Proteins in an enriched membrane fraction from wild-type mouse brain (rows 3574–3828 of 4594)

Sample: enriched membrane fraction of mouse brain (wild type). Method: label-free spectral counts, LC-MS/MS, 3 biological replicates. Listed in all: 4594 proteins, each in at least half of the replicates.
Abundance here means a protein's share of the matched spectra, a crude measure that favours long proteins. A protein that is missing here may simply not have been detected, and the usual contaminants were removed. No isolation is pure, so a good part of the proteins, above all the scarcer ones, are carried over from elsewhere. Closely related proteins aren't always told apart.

| gene name | protein | share (ppm) | annotated in |
| --- | --- | --- | --- |
| Dmxl1 | DmX-like protein 1 | 37 |  |
| Inpp1 | Inositol polyphosphate 1-phosphatase | 37 |  |
| Klhdc7a | Kelch domain-containing protein 7A | 37 | membrane |
| Chmp3 | Charged multivesicular body protein 3 | 37 | cytoplasm and cytosol |
| Ggt1 | Glutathione hydrolase 1 proenzyme | 37 | cell membrane |
| Nudt12 | NAD-capped RNA hydrolase NUDT12 | 37 | cytoplasm and peroxisome |
| Amt | Aminomethyltransferase, mitochondrial | 37 | mitochondrion |
| Npepl1 | Probable aminopeptidase NPEPL1 | 37 |  |
| Ppp1r1b | Protein phosphatase 1 regulatory subunit 1B | 37 | cytoplasm |
| PTN | Pleiotrophin | 37 | secreted |
| P4ha1 | Prolyl 4-hydroxylase subunit alpha-1 | 37 | endoplasmic reticulum |
| Ppp1r13b | Apoptosis-stimulating of p53 protein 1 | 37 | cytoplasm and nucleus |
| Bnip1 | Vesicle transport protein SEC20 | 37 | endoplasmic reticulum and mitochondrion |
| Mrpl9 | Large ribosomal subunit protein bL9m | 37 | mitochondrion |
| Apod | Apolipoprotein D | 37 | secreted |
| Gpr89 | Golgi pH regulator | 37 | Golgi |
| Rabl3 | Rab-like protein 3 | 37 |  |
| Ythdc2 | 3'-5' RNA helicase YTHDC2 | 37 | cytoplasm and perinuclear region |
| Nyap1 | Neuronal tyrosine-phosphorylated phosphoinositide-3-kinase adapter 1 | 37 |  |
| Wdr81 | WD repeat-containing protein 81 | 37 | early endosome membrane and late endosome membrane |
| Rbfox3 | RNA binding protein fox-1 homolog 3 | 33 | nucleus and cytoplasm |
| MIF | Macrophage migration inhibitory factor | 33 | secreted and cytoplasm |
| Sar1a | Small COPII coat GTPase SAR1A | 33 | endoplasmic reticulum and Golgi |
| Rtn4rl1 | Reticulon-4 receptor-like 1 | 33 | cell membrane and membrane raft |
| Mrps5 | Small ribosomal subunit protein uS5m | 33 | mitochondrion |
| Gatb | Glutamyl-tRNA(Gln) amidotransferase subunit B, mitochondrial | 33 | mitochondrion |
| Pon3 | Serum paraoxonase/lactonase 3 | 33 | secreted and extracellular space |
| Smg7 | Nonsense-mediated mRNA decay factor SMG7 | 33 | cytoplasm and nucleus |
| Aprt | Adenine phosphoribosyltransferase | 33 | cytoplasm |
| Kcnj9 | G protein-activated inward rectifier potassium channel 3 | 33 | membrane |
| Eml6 | Echinoderm microtubule-associated protein-like 6 | 33 | cytoplasm and cytoskeleton |
| Prr7 | Proline-rich protein 7 | 33 | cell membrane and postsynaptic cell membrane |
| Cbr3 | Carbonyl reductase [NADPH] 3 | 33 | cytoplasm |
| Ccdc6 | Coiled-coil domain-containing protein 6 | 33 | cytoplasm and cytoskeleton |
| Wdr26 | WD repeat-containing protein 26 | 33 | cytoplasm and nucleus |
| Qrsl1 | Glutamyl-tRNA(Gln) amidotransferase subunit A, mitochondrial | 33 | mitochondrion |
| Nat14 | Probable N-acetyltransferase 14 | 33 | membrane |
| Mrpl50 | Large ribosomal subunit protein mL50 | 33 | mitochondrion |
| Rin1 | Ras and Rab interactor 1 | 33 | cytoplasm and membrane |
| Trabd | TraB domain-containing protein | 33 |  |
| RtcA | RNA 3'-terminal phosphate cyclase | 33 | nucleus and nucleoplasm |
| Guf1 | Translation factor Guf1, mitochondrial | 33 | mitochondrion |
| Ptbp2 | Polypyrimidine tract-binding protein 2 | 33 | nucleus |
| Cacng5 | Voltage-dependent calcium channel gamma-5 subunit | 33 | membrane and postsynaptic density membrane |
| Cab39l | Calcium-binding protein 39-like | 33 |  |
| Prkab2 | 5'-AMP-activated protein kinase subunit beta-2 | 33 |  |
| Ranbp9 | Ran-binding protein 9 | 33 | cytoplasm and cell membrane |
| Nek7/Nek6 | Serine/threonine-protein kinase Nek7 | 33 | nucleus and cytoplasm |
| Prkaa1 | 5'-AMP-activated protein kinase catalytic subunit alpha-1 | 33 | cytoplasm and nucleus |
| Lcp1 | Plastin-2 | 33 | cytoplasm and cytoskeleton |
| Cpped1 | Serine/threonine-protein phosphatase CPPED1 | 33 | cytoplasm |
| Mrpl14 | Large ribosomal subunit protein uL14m | 33 | mitochondrion |
| Ptprr | Receptor-type tyrosine-protein phosphatase R | 33 | cell membrane and cytoplasm |
| NUTF2 | Nuclear transport factor 2 | 33 | cytoplasm and cytosol |
| TPM3 | Tropomyosin alpha-3 chain | 33 | cytoplasm and cytoskeleton |
| Tmem87b | Transmembrane protein 87B | 33 | Golgi |
| Plbd2 | Putative phospholipase B-like 2 | 33 | lysosome |
| Ebp | 3-beta-hydroxysteroid-Delta(8),Delta(7)-isomerase | 33 | endoplasmic reticulum and nucleus |
| Mfge8 | Lactadherin | 33 | membrane and secreted |
| Scn3b | Sodium channel regulatory subunit beta-3 | 33 | cell membrane |
| Hdac6 | Protein deacetylase HDAC6 | 33 | cytoplasm and cytoskeleton |
| Cldn12 | Claudin-12 | 33 | cell junction and tight junction |
| Tspan15 | Tetraspanin-15 | 33 | cell membrane and late endosome membrane |
| Gmppb | Mannose-1-phosphate guanylyltransferase catalytic subunit beta | 33 | cytoplasm |
| Sntb1 | Beta-1-syntrophin | 33 | cell membrane and sarcolemma |
| Mtpap | Poly(A) RNA polymerase, mitochondrial | 33 | cytoplasm and mitochondrion |
| Rtn4r | Reticulon-4 receptor | 33 | cell membrane and membrane raft |
| Yipf5 | Protein YIPF5 | 33 | Golgi and cytoplasmic vesicle |
| Cers4 | Ceramide synthase 4 | 33 | endoplasmic reticulum |
| Xk | Endoplasmic reticulum membrane adapter protein XK | 33 | endoplasmic reticulum |
| Q5XII8 | Protein C1orf43 homolog | 33 | membrane and Golgi |
| Cul4a | Cullin-4A | 33 |  |
| Spon1 | Spondin-1 | 33 | secreted and extracellular space |
| Adra2a | Alpha-2A adrenergic receptor | 33 | cell membrane |
| PSEN1 | Presenilin-1 | 33 | endoplasmic reticulum and Golgi |
| SSR1 | Translocon-associated protein subunit alpha | 33 | endoplasmic reticulum |
| Slc25a33 | Solute carrier family 25 member 33 | 33 | mitochondrion |
| Retreg3 | Reticulophagy regulator 3 | 33 | endoplasmic reticulum |
| Mat2b | Methionine adenosyltransferase 2 subunit beta | 33 |  |
| Cyb5d2 | Neuferricin | 33 | secreted |
| Pex1 | Peroxisomal ATPase PEX1 | 33 | cytoplasm and cytosol |
| TM9SF1 | Transmembrane 9 superfamily member 1 | 33 | lysosome and cytoplasmic vesicle |
| Mpdu1 | Mannose-P-dolichol utilization defect 1 protein | 33 | membrane |
| Stau1 | Double-stranded RNA-binding protein Staufen homolog 1 | 33 | cytoplasm and rough endoplasmic reticulum |
| Zfyve1 | Zinc finger FYVE domain-containing protein 1 | 33 | Golgi and endoplasmic reticulum |
| Usp20 | Ubiquitin carboxyl-terminal hydrolase 20 | 33 | cytoplasm and endoplasmic reticulum |
| Slc6a8 | Sodium- and chloride-dependent creatine transporter 1 | 33 | cell membrane and apical cell membrane |
| Cox7c | Cytochrome c oxidase subunit 7C, mitochondrial | 33 | mitochondrion |
| Api5 | Apoptosis inhibitor 5 | 33 | nucleus and cytoplasm |
| Inpp5k | Inositol polyphosphate 5-phosphatase K | 33 | endoplasmic reticulum and cytoplasm |
| Hscb | Iron-sulfur cluster co-chaperone protein HscB | 33 | cytoplasm and mitochondrion |
| Atp4a | Potassium-transporting ATPase alpha chain 1 | 33 | apical cell membrane |
| Sco2 | Protein SCO2 homolog, mitochondrial | 33 | mitochondrion |
| Slc36a1 | Proton-coupled amino acid transporter 1 | 33 | cell membrane and apical cell membrane |
| Tspan9 | Tetraspanin-9 | 33 | membrane |
| Pde6d | Retinal rod rhodopsin-sensitive cGMP 3',5'-cyclic phosphodiesterase subunit delta | 33 | cytoplasm and cytosol |
| Sipa1l3 | Signal-induced proliferation-associated 1-like protein 3 | 33 | apical cell membrane |
| Ttll12 | Tubulin--tyrosine ligase-like protein 12 | 33 | cytoplasm and midbody |
| Sec11c | Signal peptidase complex catalytic subunit SEC11C | 33 | endoplasmic reticulum |
| Mb21d2 | Nucleotidyltransferase MB21D2 | 33 |  |
| Cdv3 | Protein CDV3 | 33 | cytoplasm |
| Ciapin1 | Anamorsin | 33 | cytoplasm and nucleus |
| ASIC2 | Acid-sensing ion channel 2 | 33 | cell membrane |
| Tmem229a | Transmembrane protein 229A | 33 | membrane |
| Slc24a4 | Sodium/potassium/calcium exchanger 4 | 33 | cell membrane and cytoplasm |
| Atp1a4 | Sodium/potassium-transporting ATPase subunit alpha-4 | 33 | cell membrane |
| Plekha1 | Pleckstrin homology domain-containing family A member 1 | 33 | cytoplasm and cell membrane |
| Ppp2r2c | Serine/threonine-protein phosphatase 2A 55 kDa regulatory subunit B gamma isoform | 33 |  |
| Rmdn1 | Regulator of microtubule dynamics protein 1 | 33 | cytoplasm and cytoskeleton |
| Epha6 | Ephrin type-A receptor 6 | 33 | membrane |
| Wdr45 | WD repeat domain phosphoinositide-interacting protein 4 | 33 | preautophagosomal structure and cytoplasm |
| RAB11A | Ras-related protein Rab-11A | 33 | cell membrane and endosome membrane |
| C1qb | Complement C1q subcomponent subunit B | 33 | secreted and cell surface |
| Akap1 | A-kinase anchor protein 1, mitochondrial | 33 | mitochondrion and endoplasmic reticulum |
| Alg1 | Chitobiosyldiphosphodolichol beta-mannosyltransferase | 33 | endoplasmic reticulum |
| ILF2 | Interleukin enhancer-binding factor 2 | 33 | nucleus and nucleolus |
| Ssb | Lupus La protein homolog | 33 | nucleus |
| Dipk1b | Divergent protein kinase domain 1B | 33 | endoplasmic reticulum |
| Msi2 | RNA-binding protein Musashi homolog 2 | 33 | cytoplasm |
| Chchd2 | Coiled-coil-helix-coiled-coil-helix domain-containing protein 2 | 33 | nucleus and mitochondrion |
| Mtap | S-methyl-5'-thioadenosine phosphorylase | 33 | cytoplasm and nucleus |
| Tmem256 | Transmembrane protein 256 | 33 | membrane |
| Abcf1 | ATP-binding cassette sub-family F member 1 | 33 | cytoplasm and nucleus |
| Tk2 | Thymidine kinase 2, mitochondrial | 33 | mitochondrion |
| Hspbp1 | Hsp70-binding protein 1 | 33 |  |
| Paqr6 | Membrane progestin receptor delta | 33 | cell membrane |
| Isoc1 | Isochorismatase domain-containing protein 1 | 33 |  |
| Tpgs1 | Tubulin polyglutamylase complex subunit 1 | 33 | cytoplasm and cytoskeleton |
| Serinc5 | Serine incorporator 5 | 33 | cell membrane |
| Plcd1 | 1-phosphatidylinositol 4,5-bisphosphate phosphodiesterase delta-1 | 33 |  |
| Mcf2l | Guanine nucleotide exchange factor DBS | 33 | cytoplasm and cell membrane |
| Gramd1a | Protein Aster-A | 33 | endoplasmic reticulum and cell membrane |
| Slc6a15 | Sodium-dependent neutral amino acid transporter B(0)AT2 | 33 | membrane |
| Coa7 | Cytochrome c oxidase assembly factor 7 | 33 | mitochondrion |
| Fn3k | Fructosamine-3-kinase | 33 |  |
| MLST8 | Target of rapamycin complex subunit LST8 | 33 | lysosome and cytoplasm |
| DOLPP1 | Dolichyldiphosphatase 1 | 33 | endoplasmic reticulum |
| PDZD11 | PDZ domain-containing protein 11 | 33 | secreted and cytoplasm |
| Nudcd3 | NudC domain-containing protein 3 | 33 |  |
| Sorcs1 | VPS10 domain-containing receptor SorCS1 | 33 | membrane |
| Cep97 | Centrosomal protein of 97 kDa | 33 | cytoplasm and cytoskeleton |
| SPCS3 | Signal peptidase complex subunit 3 | 33 | endoplasmic reticulum |
| GOLGA7B | Golgin subfamily A member 7B | 33 | cell membrane and Golgi |
| Prkag2 | 5'-AMP-activated protein kinase subunit gamma-2 | 33 |  |
| Scn9a | Sodium channel protein type 9 subunit alpha | 33 | cell membrane and cell projection |
| Mmp17 | Matrix metalloproteinase-17 | 33 | cell membrane and secreted |
| Abcf3 | ATP-binding cassette sub-family F member 3 | 33 |  |
| Shc3 | SHC-transforming protein 3 | 33 |  |
| Rint1 | RAD50-interacting protein 1 | 33 | cytoplasm and endoplasmic reticulum |
| Cyp20a1 | Cytochrome P450 20A1 | 33 | membrane |
| Cnot7 | CCR4-NOT transcription complex subunit 7 | 33 | nucleus and cytoplasm |
| Nemf | Ribosome quality control complex subunit NEMF | 33 | cytoplasm and cytosol |
| Prl | Prolactin | 33 | secreted |
| Ndufaf5 | Arginine-hydroxylase NDUFAF5, mitochondrial | 29 | mitochondrion |
| Mrps28 | Small ribosomal subunit protein bS1m | 29 | mitochondrion |
| Glrx | Glutaredoxin-1 | 29 | cytoplasm |
| Ogfrl1 | Opioid growth factor receptor-like protein 1 | 29 |  |
| Snx16 | Sorting nexin-16 | 29 | early endosome membrane and late endosome membrane |
| Micos10 | MICOS complex subunit Mic10 | 29 | mitochondrion |
| Kyat3 | Kynurenine--oxoglutarate transaminase 3 | 29 |  |
| Tbc1d5 | TBC1 domain family member 5 | 29 | endosome membrane and cytoplasmic vesicle |
| Kpna3 | Importin subunit alpha-4 | 29 | cytoplasm and nucleus |
| Camkk1 | Calcium/calmodulin-dependent protein kinase kinase 1 | 29 | cytoplasm and nucleus |
| EIF1B | Eukaryotic translation initiation factor 1b | 29 |  |
| AKT1 | RAC-alpha serine/threonine-protein kinase | 29 | cytoplasm and nucleus |
| Klc4 | Kinesin light chain 4 | 29 | cytoplasm and cytoskeleton |
| Dglucy | D-glutamate cyclase, mitochondrial | 29 | mitochondrion |
| Panx1 | Pannexin-1 | 29 | cell membrane and endoplasmic reticulum |
| S100a5 | Protein S100-A5 | 29 |  |
| Hm13 | Signal peptide peptidase | 29 | endoplasmic reticulum and membrane |
| Ggct | Gamma-glutamylcyclotransferase | 29 |  |
| Fnta | Protein farnesyltransferase/geranylgeranyltransferase type-1 subunit alpha | 29 |  |
| Atp2a1 | Sarcoplasmic/endoplasmic reticulum calcium ATPase 1 | 29 | endoplasmic reticulum and sarcoplasmic reticulum membrane |
| GRIN2D | Glutamate receptor ionotropic, NMDA 2D | 29 | cell membrane and postsynaptic cell membrane |
| Trim32 | E3 ubiquitin-protein ligase TRIM32 | 29 | cytoplasm |
| Lysmd1 | LysM and putative peptidoglycan-binding domain-containing protein 1 | 29 |  |
| Aarsd1 | Alanyl-tRNA editing protein Aarsd1 | 29 | cytoplasm |
| Sestd1 | SEC14 domain and spectrin repeat-containing protein 1 | 29 |  |
| UBE2G2 | Ubiquitin-conjugating enzyme E2 G2 | 29 | endoplasmic reticulum and lipid droplet |
| MFAP3L | Microfibrillar-associated protein 3-like | 29 | cell membrane and nucleus |
| Fgf1 | Fibroblast growth factor 1 | 29 | secreted and cytoplasm |
| COPZ1 | Coatomer subunit zeta-1 | 29 | cytoplasm and Golgi |
| Tmem41a | Transmembrane protein 41A | 29 | membrane |
| Anp32b | Acidic leucine-rich nuclear phosphoprotein 32 family member B | 29 | nucleus |
| Ndufa3 | NADH dehydrogenase [ubiquinone] 1 alpha subcomplex subunit 3 | 29 | mitochondrion |
| CBLN3 | Cerebellin-3 | 29 | endoplasmic reticulum and Golgi |
| Kctd4 | BTB/POZ domain-containing protein KCTD4 | 29 |  |
| Nrsn1 | Neurensin-1 | 29 | membrane and cell projection |
| DCTN5 | Dynactin subunit 5 | 29 | cytoplasm and cytoskeleton |
| Pitpnm3 | Membrane-associated phosphatidylinositol transfer protein 3 | 29 | endomembrane system |
| UBL3 | Ubiquitin-like protein 3 | 29 | cell membrane |
| Ttbk1 | Tau-tubulin kinase 1 | 29 | cytoplasm |
| ARFRP1 | ADP-ribosylation factor-related protein 1 | 29 | Golgi |
| Serpina3m | Serine protease inhibitor A3M | 29 | secreted |
| Babam2 | BRISC and BRCA1-A complex member 2 | 29 | cytoplasm and nucleus |
| Wdr44 | WD repeat-containing protein 44 | 29 | cytoplasm and cytosol |
| Slc41a3 | Solute carrier family 41 member 3 | 29 | mitochondrion |
| Timm17a | Mitochondrial import inner membrane translocase subunit Tim17-A | 29 | mitochondrion |
| GNG5 | Guanine nucleotide-binding protein G(I)/G(S)/G(O) subunit gamma-5 | 29 | cell membrane |
| Plaat3 | Phospholipase A and acyltransferase 3 | 29 | cell membrane and cytoplasm |
| Cars2 | Probable cysteine--tRNA ligase, mitochondrial | 29 | mitochondrion |
| ECE1 | Endothelin-converting enzyme 1 | 29 | cell membrane |
| Cstpp1 | Centriolar satellite-associated tubulin polyglutamylase complex regulator 1 | 29 | cytoplasm and cytoskeleton |
| Mix23 | Protein MIX23 | 29 |  |
| Phkg1 | Phosphorylase b kinase gamma catalytic chain, skeletal muscle/heart isoform | 29 |  |
| Spart | Spartin | 29 | cytoplasm and midbody |
| Tm2d2 | TM2 domain-containing protein 2 | 29 | membrane |
| Ddx17 | Probable ATP-dependent RNA helicase DDX17 | 29 | nucleus and nucleolus |
| Slc26a6 | Solute carrier family 26 member 6 | 29 | cell membrane and apical cell membrane |
| Soat1 | Sterol O-acyltransferase 1 | 29 | endoplasmic reticulum |
| Cx3cl1 | Fractalkine | 29 | cell membrane and secreted |
| Nectin2 | Nectin-2 | 29 | cell membrane |
| Vamp8 | Vesicle-associated membrane protein 8 | 29 | lysosome and late endosome membrane |
| Mdp1 | Magnesium-dependent phosphatase 1 | 29 |  |
| Ankmy2 | Ankyrin repeat and MYND domain-containing protein 2 | 29 | cell projection and cilium |
| Mocs3 | Adenylyltransferase and sulfurtransferase MOCS3 | 29 | cytoplasm and cytosol |
| Ndufaf6 | NADH dehydrogenase (ubiquinone) complex I, assembly factor 6 | 29 | mitochondrion |
| Cyp7b1 | Cytochrome P450 7B1 | 29 | endoplasmic reticulum and microsome membrane |
| Mief1 | Mitochondrial dynamics protein MID51 | 29 | mitochondrion |
| Orai2 | Protein orai-2 | 29 | cell membrane |
| Ctsa | Lysosomal protective protein | 29 | lysosome |
| PGM5 | Phosphoglucomutase-like protein 5 | 29 | cell junction and adherens junction |
| Acbd6 | Acyl-CoA-binding domain-containing protein 6 | 29 | cytoplasm and nucleus |
| Ptpro | Receptor-type tyrosine-protein phosphatase O | 29 | membrane |
| Upf2 | Regulator of nonsense transcripts 2 | 29 | cytoplasm and perinuclear region |
| Igsf11 | Immunoglobulin superfamily member 11 | 29 | cell membrane |
| Bax | Apoptosis regulator BAX | 29 | mitochondrion and cytoplasm |
| Map2k6 | Dual specificity mitogen-activated protein kinase kinase 6 | 29 | nucleus and cytoplasm |
| Atg2b | Autophagy-related protein 2 homolog B | 29 | preautophagosomal structure membrane and lipid droplet |
| Nav3 | Neuron navigator 3 | 29 | nucleus |
| Stk16 | Serine/threonine-protein kinase 16 | 29 | cytoplasm and perinuclear region |
| Slc25a17 | Peroxisomal membrane protein PMP34 | 29 | cytoplasm and peroxisome |
| Tlcd1 | TLC domain-containing protein 1 | 29 | cell membrane |
| TMEM179 | Transmembrane protein 179 | 29 | membrane |
| TMEM50B | Transmembrane protein 50B | 29 | endoplasmic reticulum and Golgi |
| Sh3pxd2a | SH3 and PX domain-containing protein 2A | 29 | cytoplasm and cell projection |
| Tmem143 | Transmembrane protein 143 | 29 | membrane |
| Carhsp1 | Calcium-regulated heat stable protein 1 | 29 | cytoplasm and p-body |
| Grid2ip | Delphilin | 29 | postsynaptic cell membrane and cell projection |
| Lrp4 | Low-density lipoprotein receptor-related protein 4 | 29 | cell membrane |
| Tusc2 | Tumor suppressor candidate 2 | 29 |  |
| Nalcn | Sodium leak channel NALCN | 29 | cell membrane |
| Ears2 | Nondiscriminating glutamyl-tRNA synthetase EARS2, mitochondrial | 29 | mitochondrion |
| Fam210b | Protein FAM210B, mitochondrial | 29 | mitochondrion |
| Hint1 | Adenosine 5'-monophosphoramidase HINT1 | 29 | cytoplasm and nucleus |
| Bad | Bcl2-associated agonist of cell death | 29 | mitochondrion and cytoplasm |
| Rab34 | Ras-related protein Rab-34 | 29 | cytoplasm and Golgi |
| Tmem205 | Transmembrane protein 205 | 29 | membrane |
| Mrps7 | Small ribosomal subunit protein uS7m | 29 | mitochondrion |
| Slc30a7 | Zinc transporter 7 | 29 | Golgi and cytoplasmic vesicle |
| Stambp | STAM-binding protein | 29 | nucleus and membrane |
| Ttc9b | Tetratricopeptide repeat protein 9B | 29 |  |
| Slc35a1 | CMP-sialic acid transporter | 29 | Golgi |
| Gpr26 | G-protein coupled receptor 26 | 29 | cell membrane |
| Ipo4 | Importin-4 | 29 | cytoplasm and nucleus |